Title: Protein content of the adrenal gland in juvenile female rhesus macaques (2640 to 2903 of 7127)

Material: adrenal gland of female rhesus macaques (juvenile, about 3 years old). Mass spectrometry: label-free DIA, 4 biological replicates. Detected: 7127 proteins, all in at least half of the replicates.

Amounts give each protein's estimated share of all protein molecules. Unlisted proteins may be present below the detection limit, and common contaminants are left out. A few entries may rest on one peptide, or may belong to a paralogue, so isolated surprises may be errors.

id	accession	name	amount (ppm)	seen in
LOC715687	A0A1D5Q3B0	Phosphoserine phosphatase	21	4/4
A0A1D5RA11	A0A1D5RA11		21	4/4
HCLS1	A0A1D5Q7U6	Hematopoietic lineage cell-specific protein	21	4/4
ND6	A0A088CE65	NADH-ubiquinone oxidoreductase chain 6	21	4/4
VIPAS39	A0A1D5QV21	Spermatogenesis-defective protein 39 homolog	21	4/4
A0A1D5Q207	A0A1D5Q207		21	4/4
WBP2	A0A1D5Q3C3	WW domain binding protein 2	21	4/4
RAB6B	F7DHQ7	Ras-related protein Rab-6B	21	4/4
F7B9X6	F7B9X6		21	4/4
SSH3	F7AK49	protein-serine/threonine phosphatase	21	4/4
A0A1D5R3L5	A0A1D5R3L5		21	4/4
MPP1	F6W130	55 kDa erythrocyte membrane protein	21	4/4
KLC4	F7G101	Kinesin light chain	21	4/4
AAK1	F7B725	AP2 associated kinase 1	21	4/4
DNAJC13	F7FVF1	DnaJ heat shock protein family (Hsp40) member C13	21	4/4
NTPCR	H9ZEC8	Cancer-related nucleoside-triphosphatase	21	4/4
NAT14	H9EZE1	Probable N-acetyltransferase 14	21	4/4
EGK_21395	G8F1Q1	Ig-like domain-containing protein	21	4/4
MATN2	A0A1D5QN19	Matrilin-2	21	4/4
F7FQQ0	F7FQQ0		20	4/4
SPAG9	H9FCH9	C-Jun-amino-terminal kinase-interacting protein 4	20	4/4
LIG3	F6S760	DNA ligase	20	4/4
MRPS6	H9FYL5	Small ribosomal subunit protein bS6m	20	4/4
MRPL38	A0A1D5R4W9	Large ribosomal subunit protein mL38	20	4/4
RFC4	F6S9R5	Replication factor C subunit 4	20	4/4
EGK_03952	G7N7Q2	Tropomyosin alpha-3 chain	20	4/4
MRPL50	F7HT84	Large ribosomal subunit protein mL50	20	4/4
PRPF6	G7N406	Pre-mRNA-processing factor 6	20	4/4
SYNGR2	F7EHS8	Synaptogyrin	20	4/4
A0A1D5RCH0	A0A1D5RCH0		20	4/4
PTGIS	F7F0C0	Prostacyclin synthase	20	4/4
C14H11orf54	F6ZAJ9	Mediator complex subunit 17	20	4/4
GAMT	H9EWR2	Guanidinoacetate N-methyltransferase	20	4/4
MAP2	F6Y384	Microtubule-associated protein	20	4/4
PRTFDC1	F6YAY4	Hypoxanthine phosphoribosyltransferase	20	4/4
GALT	F7HA02	Galactose-1-phosphate uridylyltransferase	20	4/4
QKI	I2CYY5	KH domain-containing RNA-binding protein QKI	20	4/4
PPP1R14A	F6XFX8	Protein phosphatase 1 regulatory subunit 14	20	3/4
GNG12	I0FMD9	Guanine nucleotide-binding protein subunit gamma	20	4/4
DHRS4	H9F5A8	Dehydrogenase/reductase SDR family member 4	20	2/4
F6PIR9	F6PIR9		20	4/4
A0A1D5Q209	A0A1D5Q209		20	4/4
NHSL2	A0A1D5QWJ5	NHS like 2	20	3/4
ELOVL5	A0A1D5RGS4	Elongation of very long chain fatty acids protein	20	4/4
PCNP	F6R4G2	PEST proteolytic signal-containing nuclear protein	20	4/4
MED1	F7E5Q9	Mediator of RNA polymerase II transcription subunit 1	20	4/4
EGK_03165	G7N4C6	Tetratricopeptide repeat protein 38	20	4/4
NDUFAF3	F6VXY8	NADH dehydrogenase [ubiquinone] 1 alpha subcomplex assembly factor 3	20	4/4
CRADD	A0A1D5QRW9	Death domain-containing protein CRADD	20	3/4
A0A1D5Q263	A0A1D5Q263		20	4/4
ATP6AP1	I2CYP6	ATPase H+ transporting accessory protein 1	20	4/4
EGK_00637	G7MGC6	Phosphopantothenate--cysteine ligase	20	4/4
DAP	H9FQM1	Death-associated protein 1	20	3/4
A0A1D5RL55	A0A1D5RL55		20	4/4
PPM1A	A0A1D5QCM8	Protein phosphatase 1A	20	4/4
NIBAN2	F6RB06	Protein Niban 2	20	4/4
MRPL49	F6ZWE1	Large ribosomal subunit protein mL49	20	4/4
CORO1A	G7NQK0	Coronin	20	4/4
RHOG	F6ZFI9	Rho-related GTP-binding protein RhoG	20	4/4
NEIL2	F6QQ86	Endonuclease 8-like 2	20	4/4
A0A1D5R940	A0A1D5R940	Ig-like domain-containing protein	20	4/4
MAN2A1	F7EHM7	Alpha-mannosidase	20	4/4
MRPL24	F7HPI2	Large ribosomal subunit protein uL24m	20	4/4
A0A1D5QXW7	A0A1D5QXW7		20	4/4
ADGRL2	F7H6I9	Adhesion G protein-coupled receptor L2	20	4/4
F6W6T0	F6W6T0		20	4/4
TMEM245	F6YZK4	Transmembrane protein 245	20	4/4
CFDP1	A0A1D5QYZ3	Craniofacial development protein 1	20	4/4
PEX14	F7FS99	Peroxisomal membrane protein PEX14	20	4/4
PLSCR4	F6WSR1	Phospholipid scramblase	20	4/4
DRG1	A0A1D5QD80	Developmentally regulated GTP binding protein 1	20	4/4
PGLYRP2	F6YYJ9	Peptidoglycan recognition protein 2	20	3/4
LSM14A	A0A1D5Q772	LSM14A mRNA processing body assembly factor	20	4/4
LOC702046	F6WMH1	Serpin B6	20	4/4
DNMT1	A0A1D5RKS1	DNA (cytosine-5)-methyltransferase	20	4/4
ACSF3	A0A1D5R2V4	Malonate--CoA ligase ACSF3, mitochondrial	20	4/4
ARAP1	A0A1D5QD94	Phosphodiesterase	20	4/4
PEX11B	F7GPR9	Peroxisomal biosis factor 11 beta	20	4/4
RPLP1	F6TQ53	Large ribosomal subunit protein P1	20	4/4
EGK_04486	G7N872	Growth factor receptor-bound protein 14	20	3/4
A0A1D5QEF1	A0A1D5QEF1		20	4/4
TOMM22	F6YG80	Mitochondrial import receptor subunit TOM22 homolog	20	4/4
LRBA	H9ZG01	Lipopolysaccharide-responsive and beige-like anchor protein	19	4/4
UBR4	F7H1W6	Ubiquitin protein ligase E3 component n-recognin 4	19	4/4
PALS2	F7CCP1	MAGUK p55 subfamily member 6	19	4/4
IRF2BP2	H9Z8K8	Interferon regulatory factor 2-binding protein 2 isoform B	19	4/4
A0A1D5RHL4	A0A1D5RHL4		19	4/4
EGK_08838	G7NJ56	Golgi SNAP receptor complex member 2	19	4/4
GRN	F7HAN1	Progranulin	19	4/4
SGPL1	A0A1D5Q9Q4	Sphingosine-1-phosphate lyase 1	19	4/4
MRPL1	F6UB30	Large ribosomal subunit protein uL1m	19	4/4
PTBP3	A0A1D5R381	Polypyrimidine tract-binding protein 3	19	4/4
ECSIT	F7BSY7	Evolutionarily conserved signaling intermediate in Toll pathway, mitochondrial	19	4/4
UXT	F7A1Y5	Protein UXT	19	3/4
A0A1D5R3S4	A0A1D5R3S4		19	4/4
POLDIP2	A0A1D5Q5R0	Polymerase delta-interacting protein 2	19	4/4
F7HMG3	F7HMG3		19	4/4
ABI2	A0A1D5QAQ1	Abl interactor 2	19	4/4
C2	F6YK65	Complement C2	19	4/4
COG5	F6Q4U6	Conserved oligomeric Golgi complex subunit 5	19	4/4
ERAP1	A0A1D5Q8U0	Aminopeptidase	19	4/4
EGK_12823	G7NPU6	Ubiquinone biosynthesis protein	19	4/4
NFYB	A0A1D5Q0C9	Nuclear transcription factor Y subunit beta	19	3/4
LEMD2	F7E2J4	LEM domain-containing protein 2	19	4/4
AGA	F6T3R7	N(4)-(Beta-N-acetylglucosaminyl)-L-asparaginase	19	4/4
CDK12	H9F064	Cyclin-dependent kinase 12	19	3/4
A8CZ27	A8CZ27	Coagulation factor IX	19	4/4
APIP	F7HS49	Methylthioribulose-1-phosphate dehydratase	19	3/4
TP53BP1	A0A1D5RCN7	TP53-binding protein 1	19	4/4
WDR91	F7D8K6	WD repeat-containing protein 91	19	4/4
LAMTOR4	F7HJL8	Ragulator complex protein LAMTOR4	19	4/4
UGGT2	A0A1D5QZ45	UDP-glucose ceramide glucosyltransferase-like 1	19	4/4
TGFB1I1	A0A1D5QK16	Transforming growth factor beta-1-induced transcript 1 protein	19	4/4
STAT3	F7G8G5	Signal transducer and activator of transcription	19	4/4
MIEN1	F7D6V1	Migration and invasion enhancer 1	19	3/4
PIK3R2	H9FVU8	Phosphatidylinositol 3-kinase regulatory subunit beta	19	4/4
EGK_08216	G7NIT7	Zinc phosphodiesterase ELAC protein 2	19	4/4
ENAH	A0A1D5RDQ7	Protein enabled homolog	19	4/4
GNB3	F7CTP1	G protein subunit beta 3	19	3/4
MAP2K2	F7BMT0	Dual specificity mitogen-activated protein kinase kinase 2	19	4/4
PBLD	A0A1D5R8Z0	Phenazine biosynthesis-like domain-containing protein	19	4/4
ALG13	F7CXN6	UDP-N-acetylglucosamine transferase subunit ALG13	19	4/4
STARD9	F7HKX6	StAR-related lipid transfer protein 9	19	4/4
MIA3	F6SJ00	Transport and Golgi organization protein 1 homolog	19	4/4
EGK_11240	G7MK20	Fibronectin type-III domain-containing protein	19	4/4
FBXW2	F7GQL1	F-box/WD repeat-containing protein 2	19	3/4
CHMP7	H9EQE2	Charged multivesicular body protein 7	19	4/4
A0A1D5RGM3	A0A1D5RGM3		19	4/4
EGK_14438	G7MQH9	Phenylalanine--tRNA ligase, mitochondrial	19	4/4
MRPL14	F7B3S2	Large ribosomal subunit protein uL14m	19	4/4
EGK_17440	G7MX69	Protein GOLM2	19	4/4
ARMC8	A0A1D5Q324	Armadillo repeat-containing protein 8	19	4/4
BSCL2	F6RV88	Seipin	19	4/4
PDPR	F6RY22	Pyruvate dehydrogenase phosphatase regulatory subunit, mitochondrial	19	4/4
LTF	F7BYZ5	Lactotransferrin	19	4/4
MPI	A0A1D5Q678	Mannose-6-phosphate isomerase	19	4/4
ENPP1	F7GPN9	Ectonucleotide pyrophosphatase/phosphodiesterase family member 1	19	4/4
NUBP1	F7BT11	Cytosolic Fe-S cluster assembly factor NUBP1	19	4/4
F6V585	F6V585		19	4/4
SF3B6	A0A1D5RF54	Splicing factor 3B subunit 6	19	4/4
A0A1D5QXN2	A0A1D5QXN2		19	4/4
EGK_05914	G7NBV8	V-type proton ATPase subunit a	19	4/4
PHLDA3	H9EPX0	Pleckstrin homology-like domain family A member 3	19	3/4
LMOD1	F6TZ47	Leiomodin-1	19	4/4
FHIT	F6TCB7	Bis(5'-adenosyl)-triphosphatase	19	4/4
PDCL	F7F3M0	Phosducin-like protein	19	4/4
SAFB2	A0A1D5R145	Scaffold attachment factor B2	19	4/4
ANK3	F7EBV3	Ankyrin 3	19	4/4
A0A1D5Q3S8	A0A1D5Q3S8		19	4/4
CYRIB	F6YP94	CYFIP related Rac1 interactor B	19	4/4
SGCD	F6RNT8	Sarcoglycan delta	19	4/4
EGK_08447	G7NH51	MitoNEET-related protein 2	19	3/4
MPC1	F7GWZ6	Mitochondrial pyruvate carrier	19	4/4
EGK_19911	G7N2L0	Retinol-binding protein 4	19	4/4
RRAGC	F7H1S0	Ras-related GTP-binding protein	19	4/4
EGK_04130	G7N5B1	Thioredoxin reductase 1, cytoplasmic	18	4/4
DES	F7ERR2	Desmin	18	4/4
PIP4K2B	F7EFB3	1-phosphatidylinositol-5-phosphate 4-kinase	18	4/4
CSTF2T	F7G3K9	Cleavage stimulation factor subunit 2 tau variant	18	4/4
IPO7	F7H1R6	Importin 7	18	4/4
F6PV37	F6PV37		18	4/4
MYH6	A0A1D5QHS7	Myosin-7	18	3/4
GRAMD1B	A0A1D5QQJ0	GRAM domain containing 1B	18	4/4
RABGGTA	F7FK93	Geranylgeranyl transferase type-2 subunit alpha	18	4/4
RPA3	F6TGA8	Replication protein A 14 kDa subunit	18	4/4
SNW1	F7GT85	SNW domain-containing protein 1	18	4/4
RHOT2	F6RI93	Mitochondrial Rho GTPase	18	4/4
TSC1	F6Y6G0	TSC complex subunit 1	18	4/4
YIPF3	F7FAC0	Protein YIPF3	18	4/4
MRPL47	F6ZQ94	Large ribosomal subunit protein uL29m	18	4/4
A0A1D5R436	A0A1D5R436		18	4/4
LDAH	F6ZP20	Lipid droplet-associated hydrolase	18	4/4
MINDY3	F7GVK3	Ubiquitin carboxyl-terminal hydrolase MINDY	18	4/4
F6QPG9	F6QPG9		18	4/4
PTCD2	H9F309	Pentatricopeptide repeat-containing protein 2, mitochondrial	18	4/4
A0A1D5Q602	A0A1D5Q602		18	4/4
EIF2B2	F7HB02	Translation initiation factor eIF2B subunit beta	18	4/4
A0A1D5R5I6	A0A1D5R5I6		18	4/4
ADSS2	F7HTL0	Adenylosuccinate synthetase isozyme 2	18	4/4
SLC66A3	A0A1D5QUW0	Solute carrier family 66 member 3	18	4/4
EGK_04721	G7N8R1	DBF4-type domain-containing protein	18	3/4
TIMM23	F7A0I0	Mitochondrial import inner membrane translocase subunit TIM23	18	4/4
DDX54	F7ET69	ATP-dependent RNA helicase DDX54	18	4/4
PARP9	A0A1D5R9M2	Poly(ADP-ribose) polymerase family member 9	18	4/4
TRIO	F6SBV8	non-specific serine/threonine protein kinase	18	4/4
ITGA9	F6T4B4	Integrin alpha-9	18	4/4
A0A1D5Q7A0	A0A1D5Q7A0		18	4/4
NR5A1	A0A1D5RAF2	Steroidogenic factor 1	18	3/4
FAM127A	H9G1F9	Family with sequence similarity 127, member A	18	4/4
NAA15	I0FGK4	N-alpha-acetyltransferase 15, NatA auxiliary subunit	18	4/4
ZBED1	H9EXT5	Polyprenol dehydrogenase	18	3/4
AGO1	H9FSW2	Protein argonaute-1	18	4/4
RBKS	F7BAI3	Ribokinase	18	4/4
LOC114674453	F7G5J0	AAA+ ATPase domain-containing protein	18	4/4
BPNT2	F7FZ79	Golgi-resident adenosine 3',5'-bisphosphate 3'-phosphatase	18	4/4
EGK_04781	G7N8W0	Tensin-1	18	4/4
PELO	F7GLR6	Protein pelota homolog	18	4/4
CHD4	H9Z4R3	Chromodomain-helicase-DNA-binding protein 4	18	4/4
HACD2	F6W0A4	Very-long-chain (3R)-3-hydroxyacyl-CoA dehydratase	18	4/4
A0A0H4LDQ5	A0A0H4LDQ5	Immunglobulin light chain variable region	18	4/4
PITHD1	F7CKL5	PITH domain-containing protein 1	18	4/4
XPO7	H9EP24	Exportin-7	18	4/4
GLS	H9ESE7	glutaminase	18	4/4
NEK7	A0A1D5QLT8	NEK6-subfamily protein kinase	18	4/4
A0A1D5R7H0	A0A1D5R7H0		18	4/4
PGM3	F7FDZ2	Phosphoacetylglucosamine mutase	18	4/4
A0A1D5QNQ0	A0A1D5QNQ0		18	4/4
F7B9P7	F7B9P7		18	4/4
A0A1D5QGA5	A0A1D5QGA5		18	4/4
ADCK5	F7E4W0	AarF domain containing kinase 5	18	4/4
HNRNPLL	A0A1D5RFB5	Heteroous nuclear ribonucleoprotein L like	18	4/4
A0A1D5QNT8	A0A1D5QNT8		18	3/4
A0A1D5QGP4	A0A1D5QGP4		18	3/4
F7H529	F7H529		18	3/4
A0A1D5Q0I4	A0A1D5Q0I4		18	4/4
SWAP70	F7HJZ8	Switch-associated protein 70	18	4/4
GEMIN4	F7DPP6	Gem nuclear organelle associated protein 4	18	4/4
CORO7	A0A1D5R9U2	Coronin	18	4/4
TBC1D17	A0A1D5QE23	TBC1 domain family member 17	18	4/4
TM9SF2	G7NJJ2	Transmembrane 9 superfamily member	18	4/4
ACTL6A	A0A1D5QJ60	Actin-like protein 6A	18	4/4
PRPS1	H9FX80	Ribose-phosphate pyrophosphokinase 1	18	4/4
F6T9P0	F6T9P0		18	4/4
NDUFAF2	G7MTT6	Mimitin, mitochondrial	18	4/4
F6SEH5	F6SEH5		18	4/4
ALOX5	A0A1D5QJX2	Polyunsaturated fatty acid 5-lipoxygenase	18	4/4
GDAP1	F6X699	Ganglioside-induced differentiation-associated protein 1	18	4/4
ITPK1	H9FU36	Inositol-tetrakisphosphate 1-kinase	18	4/4
NUDT4	H9EU90	diphosphoinositol-polyphosphate diphosphatase	18	2/4
ACOT9	F6ZBG5	Acyl-CoA thioesterase 9	18	4/4
EGK_08854	G7NJ70	C-type mannose receptor 2	18	4/4
F7HSA4	F7HSA4		18	4/4
CASK	F6ZEF8	Peripheral plasma membrane protein CASK	18	4/4
RBFOX2	H9ENR7	RNA binding protein fox-1 homolog 2	18	4/4
COA5	I0FMJ9	Cytochrome c oxidase assembly factor 5	18	4/4
A0A1D5QUH2	A0A1D5QUH2		18	4/4
A0A1D5QB80	A0A1D5QB80		18	4/4
A0A1D5Q547	A0A1D5Q547		18	4/4
BFAR	F7HDR2	Bifunctional apoptosis regulator	18	4/4
SMARCC2	H9FYS1	SWI/SNF complex subunit SMARCC2 isoform b	18	4/4
F7GSE6	F7GSE6		18	4/4
FN3KRP	F7FYS5	protein-ribulosamine 3-kinase	18	4/4
AHCYL2	F7H6W0	Adenosylhomocysteinase like 2	18	4/4
EMC7	F7GVU4	Endoplasmic reticulum membrane protein complex subunit 7	18	4/4
EGK_03017	G7N3S8	CRIB domain-containing protein	18	3/4
CAMK2G	A0A1D5RJS6	calcium/calmodulin-dependent protein kinase	18	4/4
KRT19	F7A635	Keratin, type I cytoskeletal 19	18	4/4
APTX	F7C3I2	Aprataxin	18	4/4
SNRNP40	F6SV59	U5 small nuclear ribonucleoprotein 40 kDa protein	18	4/4
CLSTN3	A0A1D5QYE4	Calsyntenin-3	18	3/4
HOOK3	F7GTC3	Protein Hook homolog 3	18	4/4
STK26	F7E7U8	Serine/threonine-protein kinase 26	18	4/4
PIK3AP1	F7G0A0	Phosphoinositide 3-kinase adapter protein 1	18	3/4
A0A1D5Q8L9	A0A1D5Q8L9		18	3/4
UBAP2L	F7GRU6	Ubiquitin associated protein 2 like	17	4/4
SLC9A3R2	H9F4U9	Na(+)/H(+) exchange regulatory cofactor NHE-RF2 isoform a	17	4/4
UBE2D4	F6PPG7	E2 ubiquitin-conjugating enzyme	17	3/4
HTATSF1	F7HDT6	17S U2 SnRNP complex component HTATSF1	17	4/4
EXOSC3	A0A1D5Q1B3	Exosome complex component RRP40	17	3/4
MRPS25	H9Z3G7	Small ribosomal subunit protein mS25	17	4/4
G7N397	G7N397		17	4/4
GNPAT	F6VSZ9	Dihydroxyacetone phosphate acyltransferase	17	4/4
GRK5	F6Q976	G protein-coupled receptor kinase	17	4/4
EGK_10893	G7NLP2	Reticulocalbin-3	17	4/4